# PF3D7_1322800 Uncharacterized protein, Plasmodium falciparum [A0A5K1K836]

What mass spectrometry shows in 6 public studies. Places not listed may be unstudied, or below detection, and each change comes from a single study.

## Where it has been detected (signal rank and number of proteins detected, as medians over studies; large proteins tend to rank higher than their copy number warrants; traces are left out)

* gametocytes; no. 930 of 3300 (2 studies, 610 to 1200)
* cultured cells (Plasmodium falciparum with Homo sapiens); no. 1100 of 2500 (1 study)
* stage V gametocytes; no. 1200 of 2300 (1 study)
* cultured cells; no. 1900 of 4100 (1 study)
* asexual blood stage (Plasmodium falciparum with Homo sapiens); no. 3600 of 5900 (1 study)

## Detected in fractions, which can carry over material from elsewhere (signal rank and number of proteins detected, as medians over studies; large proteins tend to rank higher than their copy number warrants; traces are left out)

* gametocytes, 35-45% sucrose fraction; no. 350 of 1700 (1 study)

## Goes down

* GD1 knockout vs wild type, day 5, in Plasmodium falciparum gametocytes in cultured human red blood cells: 2-fold (n=5)